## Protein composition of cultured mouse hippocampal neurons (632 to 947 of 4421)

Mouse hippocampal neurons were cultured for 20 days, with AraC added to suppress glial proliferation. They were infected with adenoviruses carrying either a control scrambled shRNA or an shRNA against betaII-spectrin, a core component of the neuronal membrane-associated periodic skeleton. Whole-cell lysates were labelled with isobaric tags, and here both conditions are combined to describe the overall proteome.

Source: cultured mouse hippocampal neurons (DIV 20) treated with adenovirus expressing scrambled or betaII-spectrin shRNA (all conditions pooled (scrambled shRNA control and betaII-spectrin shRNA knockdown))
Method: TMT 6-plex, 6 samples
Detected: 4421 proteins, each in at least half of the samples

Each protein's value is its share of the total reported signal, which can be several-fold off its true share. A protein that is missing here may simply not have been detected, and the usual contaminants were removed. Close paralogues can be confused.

Rank	Gene name	Name	Share (%)
632	Cyb5r3	NADH-cytochrome b5 reductase 3	0.021
633	Ppp2r2a	Serine/threonine-protein phosphatase 2A 55 kDa regulatory subunit B alpha isoform	0.021
634	Adh5	Alcohol dehydrogenase class-3	0.021
635	Myo5a	Unconventional myosin-Va	0.021
636	Rabep1	Rab GTPase-binding effector protein 1	0.021
637	Hint1	Adenosine 5'-monophosphoramidase HINT1	0.021
638	Arl8b	ADP-ribosylation factor-like protein 8B	0.021
639	Dnm3	Dynamin-3	0.021
640	Ykt6	Synaptobrevin homolog YKT6	0.021
641	Lasp1	LIM and SH3 domain protein 1	0.021
642	Tfrc	Transferrin receptor protein 1	0.021
643	Tmed10	Transmembrane emp24 domain-containing protein 10	0.021
644	Oxr1	Oxidation resistance protein 1	0.021
645	Acadsb	Short/branched chain specific acyl-CoA dehydrogenase, mitochondrial	0.021
646	Rpl23a	Large ribosomal subunit protein uL23	0.021
647	Ndrg4	Protein NDRG4	0.021
648	Hnrnpm	Heterogeneous nuclear ribonucleoprotein M	0.021
649	Nipsnap2	Protein NipSnap homolog 2	0.021
650	Synpr	Synaptoporin	0.021
651	Dync1i1	Cytoplasmic dynein 1 intermediate chain 1	0.021
652	Pde2a	cGMP-dependent 3',5'-cyclic phosphodiesterase	0.02
653	Caskin1	Caskin-1	0.02
654	Thy1	Thy-1 membrane glycoprotein	0.02
655	Itsn1	Intersectin-1	0.02
656	Arpc5	Actin-related protein 2/3 complex subunit 5	0.02
657	Tmod2	Tropomodulin-2	0.02
658	Farsb	Phenylalanine--tRNA ligase beta subunit	0.02
659	Tbc1d24	TBC1 domain family member 24	0.02
660	Rpl27	Large ribosomal subunit protein eL27	0.02
661	Prdx6	Peroxiredoxin-6	0.02
662	Ndufb8	NADH dehydrogenase [ubiquinone] 1 beta subcomplex subunit 8, mitochondrial	0.02
663	Ubr4	E3 ubiquitin-protein ligase UBR4	0.02
664	Ube2l3	Ubiquitin-conjugating enzyme E2 L3	0.02
665	Ddb1	DNA damage-binding protein 1	0.02
666	Madd	MAP kinase-activating death domain protein	0.02
667	Ndufa8	NADH dehydrogenase [ubiquinone] 1 alpha subcomplex subunit 8	0.02
668	Ubfd1	Ubiquitin domain-containing protein UBFD1	0.02
669	Ndufv1	NADH dehydrogenase [ubiquinone] flavoprotein 1, mitochondrial	0.02
670	Prep	Prolyl endopeptidase	0.02
671	Sh3bgrl	Adapter Sh3bgrl	0.02
672	Rab11b	Ras-related protein Rab-11B	0.02
673	Scamp1	Secretory carrier-associated membrane protein 1	0.019
674	Gsk3b	Glycogen synthase kinase-3 beta	0.019
675	H2ac20	Histone H2A type 2-C	0.019
676	Chl1	Neural cell adhesion molecule L1-like protein	0.019
677	Rpn1	Dolichyl-diphosphooligosaccharide--protein glycosyltransferase subunit 1	0.019
678	Kif5b	Kinesin-1 heavy chain	0.019
679	Ndufa2	NADH dehydrogenase [ubiquinone] 1 alpha subcomplex subunit 2	0.019
680	Arhgap1	Rho GTPase-activating protein 1	0.019
681	Slc1a4	Neutral amino acid transporter A	0.019
682	Vat1l	Synaptic vesicle membrane protein VAT-1 homolog-like	0.019
683	Rps16	Small ribosomal subunit protein uS9	0.019
684	Slc17a7	Vesicular glutamate transporter 1	0.019
685	Rpl10	Large ribosomal subunit protein uL16	0.019
686	Me3	NADP-dependent malic enzyme, mitochondrial	0.019
687	Rpl3	Large ribosomal subunit protein uL3	0.019
688	Coro1c	Coronin-1C	0.019
689	Rps11	Small ribosomal subunit protein uS17	0.019
690	Ugp2	UTP--glucose-1-phosphate uridylyltransferase	0.019
691	Cyb5b	Cytochrome b5 type B	0.019
692	Ehd1	EH domain-containing protein 1	0.019
693	Gnai2	Guanine nucleotide-binding protein G(i) subunit alpha-2	0.019
694	Ctbp1	C-terminal-binding protein 1	0.019
695	Pfdn2	Prefoldin subunit 2	0.019
696	Hnrnpab	Heterogeneous nuclear ribonucleoprotein A/B	0.019
697	Hacd3	Very-long-chain (3R)-3-hydroxyacyl-CoA dehydratase 3	0.019
698	Rpsa	Small ribosomal subunit protein uS2	0.019
699	Map2k4	Dual specificity mitogen-activated protein kinase kinase 4	0.019
700	Fkbp3	Peptidyl-prolyl cis-trans isomerase FKBP3	0.019
701	Hnrnpa0	Heterogeneous nuclear ribonucleoprotein A0	0.019
702	Ube2o	(E3-independent) E2 ubiquitin-conjugating enzyme UBE2O	0.019
703	Diras2	GTP-binding protein Di-Ras2	0.018
704	Hmgcl	Hydroxymethylglutaryl-CoA lyase, mitochondrial	0.018
705	Ndufa6	NADH dehydrogenase [ubiquinone] 1 alpha subcomplex subunit 6	0.018
706	Cox6b1	Cytochrome c oxidase subunit 6B1	0.018
707	Mpst	3-mercaptopyruvate sulfurtransferase	0.018
708	Nt5c	5'(3')-deoxyribonucleotidase, cytosolic type	0.018
709	Rdx	Radixin	0.018
710	Aifm1	Apoptosis-inducing factor 1, mitochondrial	0.018
711	Cox4i1	Cytochrome c oxidase subunit 4 isoform 1, mitochondrial	0.018
712	Sirpa	Tyrosine-protein phosphatase non-receptor type substrate 1	0.018
713	Ctnnd2	Catenin delta-2	0.018
714	Acad9	Complex I assembly factor ACAD9, mitochondrial	0.018
715	Dmtn	Dematin	0.018
716	Mpp2	MAGUK p55 subfamily member 2	0.018
717	Psmc2	26S proteasome regulatory subunit 7	0.018
718	Rgs7	Regulator of G-protein signaling 7	0.018
719	Btf3	Transcription factor BTF3	0.018
720	Sgta	Small glutamine-rich tetratricopeptide repeat-containing protein alpha	0.018
721	Lonp1	Lon protease homolog, mitochondrial	0.018
722	Gas7	Growth arrest-specific protein 7	0.018
723	Rpl13a	Large ribosomal subunit protein uL13	0.018
724	Gabra1	Gamma-aminobutyric acid receptor subunit alpha-1	0.018
725	Lsamp	Limbic system-associated membrane protein	0.018
726	Dgkg	Diacylglycerol kinase gamma	0.018
727	Slc6a11	Sodium- and chloride-dependent GABA transporter 3	0.018
728	Eif2s3x	Eukaryotic translation initiation factor 2 subunit 3, X-linked	0.018
729	Maoa	Amine oxidase [flavin-containing] A	0.018
730	Pgm1	Phosphoglucomutase-1	0.017
731	Septin9	Septin-9	0.017
732	Glo1	Lactoylglutathione lyase	0.017
733	Gnpda1	Glucosamine-6-phosphate deaminase 1	0.017
734	Hdgfl3	Hepatoma-derived growth factor-related protein 3	0.017
735	Atp6v1g1	V-type proton ATPase subunit G 1	0.017
736	Iars2	Isoleucine--tRNA ligase, mitochondrial	0.017
737	Celf4	CUGBP Elav-like family member 4	0.017
738	Ap2s1	AP-2 complex subunit sigma	0.017
739	Mrpl12	Large ribosomal subunit protein bL12m	0.017
740	Uba2	SUMO-activating enzyme subunit 2	0.017
741	Pals2	Protein PALS2	0.017
742	Gabbr1	Gamma-aminobutyric acid type B receptor subunit 1	0.017
743	Pdia4	Protein disulfide-isomerase A4	0.017
744	Afdn	Afadin	0.017
745	Dnaja2	DnaJ homolog subfamily A member 2	0.017
746	Capzb	F-actin-capping protein subunit beta	0.017
747	Ap1m1	AP-1 complex subunit mu-1	0.017
748	Ppp5c	Serine/threonine-protein phosphatase 5	0.017
749	Psmd8	26S proteasome non-ATPase regulatory subunit 8	0.017
750	Ftl1	Ferritin light chain 1	0.017
751	Tars1	Threonine--tRNA ligase 1, cytoplasmic	0.017
752	Hnrnpl	Heterogeneous nuclear ribonucleoprotein L	0.016
753	Srsf1	Serine/arginine-rich splicing factor 1	0.016
754	Nefh	Neurofilament heavy polypeptide	0.016
755	Sv2b	Synaptic vesicle glycoprotein 2B	0.016
756	Gripap1	GRIP1-associated protein 1	0.016
757	Atp2b3	Calcium-transporting ATPase	0.016
758	Ndufa10	NADH dehydrogenase [ubiquinone] 1 alpha subcomplex subunit 10, mitochondrial	0.016
759	Mtdh	Protein LYRIC	0.016
760	Cpne6	Copine-6	0.016
761	Acsl4	Long-chain-fatty-acid--CoA ligase 4	0.016
762	Abi2	Abl interactor 2	0.016
763	Dars1	Aspartate--tRNA ligase, cytoplasmic	0.016
764	Ptms	Parathymosin	0.016
765	Gsk3a	Glycogen synthase kinase-3 alpha	0.016
766	Adam22	Disintegrin and metalloproteinase domain-containing protein 22	0.016
767	Adissp	Adipose-secreted signaling protein	0.016
768	Ppp2r5e	Serine/threonine-protein phosphatase 2A 56 kDa regulatory subunit epsilon isoform	0.016
769	Ndufv2	NADH dehydrogenase [ubiquinone] flavoprotein 2, mitochondrial	0.016
770	Ptgs2	Prostaglandin G/H synthase 2	0.016
771	Stx7	Syntaxin-7	0.016
772	Ran	GTP-binding nuclear protein Ran	0.016
773	Sf3b2	Splicing factor 3B subunit 2	0.016
774	Etfb	Electron transfer flavoprotein subunit beta	0.016
775	Ubap2l	Ubiquitin-associated protein 2-like	0.016
776	Usp9x	Ubiquitin carboxyl-terminal hydrolase 9X	0.016
777	Reep5	Receptor expression-enhancing protein 5	0.016
778	Icam5	Intercellular adhesion molecule 5	0.016
779	Eprs1	Bifunctional glutamate/proline--tRNA ligase	0.016
780	Scamp5	Secretory carrier-associated membrane protein 5	0.016
781	Srr	Serine racemase	0.016
782	Ppp3r1	Calcineurin subunit B type 1	0.016
783	Bzw2	eIF5-mimic protein 1	0.016
784	Fyn	Tyrosine-protein kinase Fyn	0.016
785	Aprt	Adenine phosphoribosyltransferase	0.016
786	Rpl31	Large ribosomal subunit protein eL31	0.016
787	Ilf3	Interleukin enhancer-binding factor 3	0.016
788	Ahsa1	Activator of 90 kDa heat shock protein ATPase homolog 1	0.016
789	Gnas	Guanine nucleotide-binding protein G(s) subunit alpha isoforms XLas	0.016
790	Guk1	Guanylate kinase	0.016
791	Pip5k1c	Phosphatidylinositol 4-phosphate 5-kinase type-1 gamma	0.016
792	Ndufv3	NADH dehydrogenase [ubiquinone] flavoprotein 3, mitochondrial	0.015
793	Trap1	Heat shock protein 75 kDa, mitochondrial	0.015
794	Gaa	Lysosomal alpha-glucosidase	0.015
795	Tenm2	Teneurin-2	0.015
796	Psmd1	26S proteasome non-ATPase regulatory subunit 1	0.015
797	Cdc42bpb	Serine/threonine-protein kinase MRCK beta	0.015
798	Ogt	UDP-N-acetylglucosamine--peptide N-acetylglucosaminyltransferase 110 kDa subunit	0.015
799	Clasp1	CLIP-associating protein 1	0.015
800	Relch	RAB11-binding protein RELCH	0.015
801	Atp6v1f	V-type proton ATPase subunit F	0.015
802	Smpd3	Sphingomyelin phosphodiesterase 3	0.015
803	Psmb2	Proteasome subunit beta type-2	0.015
804	Hgs	Hepatocyte growth factor-regulated tyrosine kinase substrate	0.015
805	Hmgcs1	Hydroxymethylglutaryl-CoA synthase, cytoplasmic	0.015
806	Gucy1a2	Guanylate cyclase	0.015
807	Eef1b	Elongation factor 1-beta	0.015
808	Alg2	Alpha-1,3/1,6-mannosyltransferase ALG2	0.015
809	Gabarapl2	Gamma-aminobutyric acid receptor-associated protein-like 2	0.015
810	Sh3bgrl3	SH3 domain-binding glutamic acid-rich-like protein 3	0.015
811	Ddx5	Probable ATP-dependent RNA helicase DDX5	0.015
812	Mapk3	Mitogen-activated protein kinase 3	0.015
813	Psmd13	26S proteasome non-ATPase regulatory subunit 13	0.015
814	Vps33a	Vacuolar protein sorting-associated protein 33A	0.015
815	Pdcd6	Programmed cell death protein 6	0.015
816	Ap3m2	AP-3 complex subunit mu-2	0.015
817	Tenm4	Teneurin-4	0.015
818	Uso1	General vesicular transport factor p115	0.015
819	Mink1	Misshapen-like kinase 1	0.015
820	Hdlbp	Vigilin	0.015
821	Farsa	Phenylalanine--tRNA ligase alpha subunit	0.015
822	Ndufb10	NADH dehydrogenase [ubiquinone] 1 beta subcomplex subunit 10	0.015
823	Sars1	Serine--tRNA ligase, cytoplasmic	0.015
824	Hmgb1	High mobility group protein B1	0.015
825	Rpl12	Large ribosomal subunit protein uL11	0.015
826	Arf6	ADP-ribosylation factor 6	0.015
827	Prmt1	Protein arginine N-methyltransferase 1	0.015
828	Rpl18	Large ribosomal subunit protein eL18	0.015
829	Gria1	Glutamate receptor 1	0.014
830	Cars1	Cysteine--tRNA ligase, cytoplasmic	0.014
831	Wdr37	WD repeat-containing protein 37	0.014
832	Sms	Spermine synthase	0.014
833	Nmt1	Glycylpeptide N-tetradecanoyltransferase 1	0.014
834	Mtpn	Myotrophin	0.014
835	Eif3c	Eukaryotic translation initiation factor 3 subunit C	0.014
836	Acadvl	Very long-chain specific acyl-CoA dehydrogenase, mitochondrial	0.014
837	Rap1gds1	Rap1 GTPase-GDP dissociation stimulator 1	0.014
838	Nap1l4	Nucleosome assembly protein 1-like 4	0.014
839	Arfgef3	Brefeldin A-inhibited guanine nucleotide-exchange protein 3	0.014
840	Idh2	Isocitrate dehydrogenase [NADP], mitochondrial	0.014
841	Fn3krp	Ketosamine-3-kinase	0.014
842	Coro2b	Coronin-2B	0.014
843	Agap2	Arf-GAP with GTPase, ANK repeat and PH domain-containing protein 2	0.014
844	Csde1	Cold shock domain-containing protein E1	0.014
845	Nono	Non-POU domain-containing octamer-binding protein	0.014
846	Septin8	Septin-8	0.014
847	Scg5	Neuroendocrine protein 7B2	0.014
848	Txn	Thioredoxin	0.014
849	Hspa2	Heat shock-related 70 kDa protein 2	0.014
850	Pgam5	Serine/threonine-protein phosphatase PGAM5, mitochondrial	0.014
851	Flot2	Flotillin-2	0.014
852	Kcnab2	Voltage-gated potassium channel subunit beta-2	0.014
853	Twf2	Twinfilin-2	0.014
854	Trim3	Tripartite motif-containing protein 3	0.014
855	Rps15	Small ribosomal subunit protein uS19	0.014
856	Tsn	Translin	0.014
857	Rpl18a	Large ribosomal subunit protein eL20	0.014
858	Ndufs7	NADH dehydrogenase [ubiquinone] iron-sulfur protein 7, mitochondrial	0.014
859	Wdr47	WD repeat-containing protein 47	0.014
860	Necab2	N-terminal EF-hand calcium-binding protein 2	0.014
861	Cul5	Cullin-5	0.014
862	Ppm1a	Protein phosphatase 1A	0.014
863	Samm50	Sorting and assembly machinery component 50 homolog	0.014
864	Thsd7a	Thrombospondin type-1 domain-containing protein 7A	0.014
865	Caprin1	Caprin-1	0.014
866	Arf5	ADP-ribosylation factor 5	0.014
867	Elavl4	ELAV-like protein 4	0.014
868	Abhd12	Lysophosphatidylserine lipase ABHD12	0.013
869	Srgap3	SLIT-ROBO Rho GTPase-activating protein 3	0.013
870	Ezr	Ezrin	0.013
871	Ppt1	Palmitoyl-protein thioesterase 1	0.013
872	Anp32a	Acidic leucine-rich nuclear phosphoprotein 32 family member A	0.013
873	Mtco2	Cytochrome c oxidase subunit 2	0.013
874	Lin7a	Protein lin-7 homolog A	0.013
875	Cox5b	Cytochrome c oxidase subunit 5B, mitochondrial	0.013
876	Psmd14	26S proteasome non-ATPase regulatory subunit 14	0.013
877	App	Amyloid-beta precursor protein	0.013
878	Akap5	A-kinase anchor protein 5	0.013
879	Trim28	Transcription intermediary factor 1-beta	0.013
880	Casp3	Caspase-3	0.013
881	Psma2	Proteasome subunit alpha type-2	0.013
882	Aldh1b1	Aldehyde dehydrogenase X, mitochondrial	0.013
883	Rps25	Small ribosomal subunit protein eS25	0.013
884	Dlgap4	Disks large-associated protein 4	0.013
885	Calu	Calumenin	0.013
886	Eif4a2	Eukaryotic initiation factor 4A-II	0.013
887	Bri3bp	BRI3-binding protein	0.013
888	Btbd8	BTB/POZ domain-containing protein 8	0.013
889	Hip1r	Huntingtin-interacting protein 1-related protein	0.013
890	Ndufb4	NADH dehydrogenase [ubiquinone] 1 beta subcomplex subunit 4	0.013
891	Tmem35a	Novel acetylcholine receptor chaperone	0.013
892	Rpl35	Large ribosomal subunit protein uL29	0.013
893	Actr1b	Beta-centractin	0.013
894	Sbf1	Myotubularin-related protein 5	0.013
895	Cep170b	Centrosomal protein of 170 kDa protein B	0.013
896	Enpp5	Ectonucleotide pyrophosphatase/phosphodiesterase family member 5	0.013
897	Eif4g2	Eukaryotic translation initiation factor 4 gamma 2	0.013
898	Lta4h	Leukotriene A-4 hydrolase	0.013
899	Vps26b	Vacuolar protein sorting-associated protein 26B	0.013
900	Rad23b	UV excision repair protein RAD23 homolog B	0.013
901	Syngap1	Ras/Rap GTPase-activating protein SynGAP	0.013
902	Glg1	Golgi apparatus protein 1	0.013
903	Ube3a	Ubiquitin-protein ligase E3A	0.013
904	Rpl32	Large ribosomal subunit protein eL32	0.013
905	Pa2g4	Proliferation-associated protein 2G4	0.013
906	Rab18	Ras-related protein Rab-18	0.013
907	Nomo1	BOS complex subunit NOMO1	0.013
908	Trio	Triple functional domain protein	0.013
909	Rwdd1	RWD domain-containing protein 1	0.013
910	Cdk5	Cyclin-dependent kinase 5	0.013
911	Hnrnpr	Heterogeneous nuclear ribonucleoprotein R	0.013
912	Cadm1	Cell adhesion molecule 1	0.013
913	Mrps27	Small ribosomal subunit protein mS27	0.013
914	Hagh	Hydroxyacylglutathione hydrolase, mitochondrial	0.013
915	Dhcr7	7-dehydrocholesterol reductase	0.013
916	Ranbp1	Ran-specific GTPase-activating protein	0.013
917	Rps17	Small ribosomal subunit protein eS17	0.013
918	Atl2	Atlastin-2	0.013
919	Rars1	Arginine--tRNA ligase, cytoplasmic	0.013
920	Scg2	Secretogranin-2	0.013
921	Calb1	Calbindin	0.013
922	Pitrm1	Presequence protease, mitochondrial	0.013
923	Usp14	Ubiquitin carboxyl-terminal hydrolase 14	0.013
924	Vps50	Syndetin	0.013
925	Snrpa	U1 small nuclear ribonucleoprotein A	0.013
926	Akap7	A-kinase anchor protein 7 isoform gamma	0.013
927	Wasf1	Actin-binding protein WASF1	0.012
928	Coro1b	Coronin-1B	0.012
929	Ahcy	Adenosylhomocysteinase	0.012
930	Ubqln2	Ubiquilin-2	0.012
931	Ak3	GTP:AMP phosphotransferase AK3, mitochondrial	0.012
932	Eps15l1	Epidermal growth factor receptor substrate 15-like 1	0.012
933	Dnajc11	DnaJ homolog subfamily C member 11	0.012
934	Ensa	Alpha-endosulfine	0.012
935	Prkca	Protein kinase C alpha type	0.012
936	Mecp2	Methyl-CpG-binding protein 2	0.012
937	Aldoc	Fructose-bisphosphate aldolase C	0.012
938	Ppa2	Inorganic pyrophosphatase 2, mitochondrial	0.012
939	Scg3	Secretogranin-3	0.012
940	Cab39	Calcium-binding protein 39	0.012
941	Camlg	Guided entry of tail-anchored proteins factor CAMLG	0.012
942	Fxyd6	FXYD domain-containing ion transport regulator 6	0.012
943	Ndufs4	NADH dehydrogenase [ubiquinone] iron-sulfur protein 4, mitochondrial	0.012
944	Gsta4	Glutathione S-transferase A4	0.012
945	Snx5	Sorting nexin-5	0.012
946	Rps5	Small ribosomal subunit protein uS7	0.012
947	Hprt1	Hypoxanthine-guanine phosphoribosyltransferase	0.012